## Sus scrofa TPD52 like 1 (TPD52L1) [F1S2V2]

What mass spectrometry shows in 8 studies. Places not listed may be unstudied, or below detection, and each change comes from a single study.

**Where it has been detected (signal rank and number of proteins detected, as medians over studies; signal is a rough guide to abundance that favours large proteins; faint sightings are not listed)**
* caudate nucleus	#760 of 5100 (1 study)
* endometrium	#850 of 5100 (1 study)
* cerebral cortex	#1800 of 4600 (1 study)
* pituitary gland	#2800 of 6400 (1 study)
* pancreas	#3100 of 6500 (2 studies, 2500 to 3700)
* pancreatic ductal organoids	#4300 of 8300 (1 study)
* lung	#4000 of 6100 (1 study)
* anterior pituitary cells	#4300 of 6400 (1 study)